# Phosphofurin acidic cluster sorting protein 1 (Pacs1), Mus musculus (entries 1 to 171 of 343)

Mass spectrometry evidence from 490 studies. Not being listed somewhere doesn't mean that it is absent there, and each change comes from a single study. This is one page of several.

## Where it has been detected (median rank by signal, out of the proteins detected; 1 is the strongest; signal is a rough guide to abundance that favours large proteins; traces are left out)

- primary neurons [#150 of 9200 (1 study)]
- dorsal root ganglion [#440 of 7900 (3 studies, 310 to 2500)]
- midbrain [#640 of 5100 (1 study)]
- induced regulatory T cells [#590 of 3800 (1 study)]
- prefrontal cortex [#720 of 5600 (4 studies, 520 to 960)]
- hippocampal neurons [#830 of 7300 (2 studies, 520 to 1100)]
- striatum [#700 of 4900 (10 studies, middle half 660 to 810)]
- spermatocytes [#850 of 7000 (1 study)]
- thalamus [#730 of 5200 (2 studies, 520 to 940)]
- cerebral cortex [#790 of 4500 (15 studies, middle half 620 to 1200)]
- γδT17 cells [#960 of 6100 (1 study)]
- hypothalamus [#780 of 3900 (9 studies, middle half 580 to 950)]
- cortical neurons (Mus musculus with West Nile virus) [#870 of 4800 (1 study)]
- hippocampus [#820 of 4200 (45 studies, middle half 630 to 1000)]
- frontal cortex [#940 of 5400 (2 studies, 690 to 1200)]
- ventral tegmental area [#730 of 3200 (1 study)]
- brain [#870 of 4400 (45 studies, middle half 610 to 1000)]
- mini-oocytes [#1000 of 6000 (1 study)]
- cortical neurons [#970 of 5200 (8 studies, middle half 880 to 1400)]
- medial prefrontal cortex [#670 of 2400 (1 study)]
- corpus callosum [#990 of 5100 (2 studies, 500 to 1500)]
- cortex [#810 of 3400 (4 studies, 510 to 970)]
- forebrain excitatory neurons [#960 of 4700 (1 study)]
- olfactory bulb [#850 of 3600 (3 studies, 830 to 930)]
- Ba/F3 cells [#1100 of 5300 (2 studies, 930 to 1200)]
- spermatogonia [#1200 of 5900 (2 studies, 1100 to 1200)]
- activated CD4+ T cells [#1000 of 4600 (2 studies, 950 to 1100)]
- E0771 cells [#1200 of 6000 (1 study)]
- cultured hippocampal neurons [#1000 of 4400 (1 study)]
- mast cells [#1300 of 6600 (1 study)]
- late 2-cell embryo [#1100 of 5200 (2 studies, 1000 to 1200)]
- neocortex [#1200 of 5100 (1 study)]
- mixed forebrain culture [#940 of 3300 (1 study)]
- forebrain [#1100 of 4700 (2 studies, 640 to 1600)]
- dentate gyrus [#1000 of 3800 (2 studies)]
- blood myeloid cells [#1300 of 6000 (1 study)]
- naive CD4+ T cells [#1000 of 3500 (4 studies, 490 to 1600)]
- MH22a cells [#1400 of 6300 (1 study)]
- motor cortex [#790 of 2100 (1 study)]
- round spermatids [#1400 of 6100 (2 studies, 1100 to 1600)]
- Th2 cells [#1500 of 7200 (2 studies, 760 to 2200)]
- submandibular gland [#1100 of 3900 (1 study)]
- bone marrow neutrophils [#1100 of 4000 (3 studies, 1000 to 1800)]
- late 1-cell embryo [#1300 of 5200 (2 studies, 1200 to 1400)]
- lung neutrophils [#1100 of 4000 (2 studies, 1100 to 1200)]
- spinal cord macrophages [#1700 of 8400 (1 study)]
- cerebellum [#1400 of 5700 (8 studies, middle half 1100 to 1600)]
- retina [#1200 of 4500 (10 studies, middle half 1100 to 1400)]
- embryo head [#1600 of 7400 (1 study)]
- embryonic cerebral cortex [#1400 of 6200 (2 studies, 1300 to 1500)]
- cancer-associated fibroblasts [#1400 of 5500 (1 study)]
- brainstem [#1300 of 5000 (2 studies, 950 to 1600)]
- B cells [#1500 of 6800 (2 studies, 1400 to 1600)]
- muscle stem cells [#1600 of 6900 (1 study)]
- glomeruli [#1900 of 9700 (1 study)]
- MII oocytes [#1400 of 5200 (2 studies)]
- inhibitory forebrain neurons [#1200 of 3800 (1 study)]
- pancreatic islets [#1700 of 7200 (4 studies, 1600 to 1900)]
- sublingual gland [#1300 of 3900 (1 study)]
- ML-1 cells [#1700 of 7000 (1 study)]
- cortico-hippocampal neurons [#1300 of 3800 (1 study)]
- activated splenocytes [#1500 of 5000 (1 study)]
- nucleus accumbens [#920 of 1900 (3 studies, 630 to 920)]
- small cell lung cancer cells [#1600 of 5700 (1 study)]
- glomerular endothelial cells [#1400 of 4000 (1 study)]
- sciatic nerve [#1800 of 6700 (4 studies, 1300 to 3300)]
- CD4+ T cells [#1800 of 6600 (8 studies, middle half 1300 to 1800)]
- spleen B cells [#1700 of 5900 (2 studies, 1600 to 1800)]
- peritoneal mast cells [#1500 of 4700 (1 study)]
- liver endothelial cells [#1400 of 4100 (1 study)]
- medial forebrain bundle [#870 of 1500 (1 study)]
- naive CD8+ T cells [#1600 of 4700 (2 studies, 1300 to 1800)]
- caudate putamen [#870 of 1500 (1 study)]
- neural retina [#1800 of 6200 (2 studies, 1500 to 2100)]
- pancreas [#1900 of 7000 (3 studies, 1700 to 3400)]
- brain endothelial cells [#1700 of 5500 (3 studies, 1400 to 3600)]
- activated B cells [#2100 of 7800 (2 studies, 2000 to 2200)]
- somites [#2100 of 7500 (1 study)]
- liver sinusoidal endothelial cells [#1900 of 6500 (1 study)]
- ovary [#2000 of 6900 (2 studies, 1800 to 2300)]
- spinal cord neural stem cells [#1800 of 5400 (1 study)]
- cultured microglia [#2100 of 7000 (1 study)]
- testis [#1800 of 5500 (8 studies, middle half 1300 to 2000)]
- saliva [#1200 of 2200 (1 study)]
- spinal cord [#1400 of 3300 (5 studies, 750 to 1700)]
- kidney glomerulus [#2300 of 8800 (1 study)]
- natural killer cells [#1700 of 4600 (2 studies, 1500 to 1900)]
- peritoneal exudate cells [#1700 of 4700 (1 study)]
- anterior presomitic mesoderm [#2200 of 7500 (1 study)]
- lung [#1900 of 5800 (17 studies, middle half 1500 to 2400)]
- hippocampal CA pyramidal cell layer [#1600 of 3800 (1 study)]
- posterior presomitic mesoderm [#2200 of 7400 (1 study)]
- Th17 cells [#1700 of 4600 (2 studies, 1300 to 2200)]
- fibroblasts [#2300 of 7900 (1 study)]
- ventral mesencephalon [#990 of 1500 (1 study)]
- cardiac outflow tract [#2000 of 6200 (1 study)]
- hippocampal slice culture [#1100 of 1800 (1 study)]
- CD8+ T cells [#2100 of 6700 (12 studies, middle half 1900 to 3000)]
- subcutaneous adipose tissue [#2500 of 8700 (1 study)]
- oocytes [#1600 of 3700 (3 studies, 1300 to 1700)]
- heart left ventricle [#1900 of 5000 (3 studies, 1600 to 2300)]
- full-grown oocytes [#1700 of 3800 (2 studies, 1500 to 1800)]
- cytotoxic T cells [#2200 of 6600 (5 studies, 1800 to 3300)]
- adipose tissue [#2200 of 6500 (1 study)]
- MutuDC cells [#2200 of 6400 (1 study)]
- bEnd.3 cells [#2000 of 5300 (2 studies, 1900 to 2100)]
- small intestine [#2300 of 6900 (1 study)]
- dentate gyrus granule cell layer [#1700 of 3700 (1 study)]
- spleen [#2200 of 6600 (11 studies, middle half 2000 to 2400)]
- cortical thymic epithelial cells [#1500 of 2900 (1 study)]
- synovial fluid cells [#1600 of 3100 (1 study)]
- visceral adipose tissue [#2600 of 8700 (1 study)]
- bone marrow-derived macrophages [#2200 of 6300 (6 studies, 1700 to 2800)]
- macrophages [#2100 of 5500 (2 studies, 1400 to 2800)]
- bone marrow-derived dendritic cells (Mus musculus with Murine coronavirus) [#1400 of 2600 (1 study)]
- spinal cord stem cell cultures [#2000 of 4900 (1 study)]
- bone marrow [#2200 of 6200 (3 studies, 1800 to 3000)]
- lung tumor [#2000 of 5000 (2 studies, 1600 to 2400)]
- left atrium [#2100 of 5300 (2 studies, 980 to 3200)]
- marginal zone B cells [#2000 of 4900 (1 study)]
- splenic marginal zone B cells [#2000 of 4900 (1 study)]
- reticulocytes [#1300 of 2000 (1 study)]
- nucleus pulposus [#1900 of 4300 (1 study)]
- cardiomyocytes [#2200 of 5800 (2 studies, 1900 to 2600)]
- Purkinje cells [#1500 of 2600 (1 study)]
- right atrium [#2200 of 5500 (2 studies, 1100 to 3300)]
- thymus [#2600 of 7800 (3 studies, 1300 to 3000)]
- astrocytes [#2500 of 6800 (2 studies, 1900 to 3100)]
- T-cell blasts [#2000 of 4100 (1 study)]
- peritoneal macrophages [#2500 of 6800 (1 study)]
- preMegE bone marrow progenitors [#2000 of 4200 (1 study)]
- thoracic aorta [#2800 of 7900 (1 study)]
- heart [#2200 of 4700 (19 studies, middle half 2000 to 2700)]
- preCFU-E bone marrow progenitors [#2200 of 4400 (1 study)]
- preosteoclasts [#2400 of 5600 (1 study)]
- T cells [#2600 of 6100 (3 studies, 2100 to 2600)]
- BMA3.1A7 cells [#2500 of 5500 (1 study)]
- blood progenitor cells [#3000 of 8300 (1 study)]
- circle of Willis [#2100 of 4000 (1 study)]
- hematopoietic progenitor cells [#2700 of 6600 (1 study)]
- primary myoblasts [#2600 of 6000 (1 study)]
- lung fibroblasts [#2800 of 7100 (1 study)]
- lymph node T cells [#2900 of 7000 (1 study)]
- Hoxb8-derived macrophages [#2400 of 5100 (2 studies, 2200 to 2700)]
- left ventricle [#2400 of 4900 (4 studies, 790 to 3200)]
- 1-cell embryo [#1700 of 2500 (1 study)]
- fetal liver HSPCs [#2100 of 3800 (1 study)]
- C2C12 cells [#3000 of 7200 (1 study)]
- glomerulus [#2500 of 5100 (4 studies, 1900 to 3800)]
- NIH-3T3 cells [#2600 of 5700 (5 studies, 2200 to 3100)]
- neuroblastoma tumor [#3200 of 8200 (2 studies, 3100 to 3300)]
- embryo [#2600 of 5400 (2 studies, 1700 to 3400)]
- RAW264.7 cells [#2700 of 5700 (2 studies, 2500 to 2900)]
- pelvis [#2800 of 6100 (1 study)]
- femur [#2900 of 6200 (1 study)]
- mesangial cells [#2200 of 3500 (1 study)]
- microglia [#2900 of 6300 (7 studies, 1400 to 4100)]
- pancreatic epithelial cells [#2700 of 5400 (1 study)]
- embryonic fibroblasts [#3000 of 6500 (17 studies, middle half 2300 to 3400)]
- bone marrow inflammatory monocytes [#3000 of 6700 (1 study)]
- lineage-negative bone marrow cells [#2400 of 4000 (1 study)]
- head [#2900 of 5800 (1 study)]
- forearm bone [#3000 of 6400 (1 study)]
- tenocytes [#3000 of 6200 (1 study)]
- Hoxb8-derived neutrophils [#2400 of 3900 (1 study)]
- brown adipose tissue [#3000 of 5600 (6 studies, 670 to 4100)]
- BV-2 cells [#3100 of 6200 (3 studies, 2900 to 3800)]
- pancreatic cancer cells [#3300 of 7100 (1 study)]
- pancreatic cancer organoids [#2800 of 5100 (1 study)]
- cortical cultures (Mus musculus with Human alphaherpesvirus 1) [#2500 of 4100 (1 study)]
- diaphragm [#3100 of 6100 (1 study)]